Title: Equus caballus HNRNPUL2, Heterogeneous nuclear ribonucleoprotein U like 2

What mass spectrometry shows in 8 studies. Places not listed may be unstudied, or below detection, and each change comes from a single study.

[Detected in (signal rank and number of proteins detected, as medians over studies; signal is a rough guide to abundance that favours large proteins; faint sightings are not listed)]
- myofibroblasts [no. 320 of 3200 (1 study)]
- articular cartilage [no. 350 of 3000 (1 study)]
- superficial digital flexor tendon [no. 690 of 4600 (1 study)]
- common digital extensor tendon [no. 700 of 3800 (1 study)]
- deep digital flexor tendon [no. 760 of 3900 (1 study)]
- dental pulp [no. 400 of 880 (1 study)]
- yolk sac fluid [no. 390 of 660 (1 study)]
- endometrium [no. 730 of 2000 (1 study)]
- left atrium [no. 930 of 2800 (2 studies, 770 to 1100)]
- right atrium [no. 1200 of 3000 (1 study)]
- left ventricle [no. 1200 of 2700 (1 study)]